== TCDM_04357 Translation initiation factor in Trypanosoma cruzi [V5BGW0] ==

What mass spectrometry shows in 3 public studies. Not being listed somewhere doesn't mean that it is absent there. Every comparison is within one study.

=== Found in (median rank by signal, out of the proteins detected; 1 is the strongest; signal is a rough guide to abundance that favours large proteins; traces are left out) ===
- cultured cells  #560 of 3200 (3 studies, 490 to 890)
- cultured cells (Trypanosoma cruzi with Rattus norvegicus)  #990 of 3100 (1 study)
- cultured cells  #1100 of 1900 (1 study)

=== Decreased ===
- Trypanosoma cruzi Sylvio X10 metacyclic trypomastigotes purified from culture vs Trypanosoma cruzi Sylvio X10 epimastigotes from axenic culture; metacyclic trypomastigotes vs epimastigotes: 1.6× (n=4)
- Trypanosoma cruzi Sylvio X10 amastigotes purified from infected H9-C2 cardiomyocyte cultures vs Trypanosoma cruzi Sylvio X10 epimastigotes from axenic culture; amastigotes vs epimastigotes: 1.9× (n=4)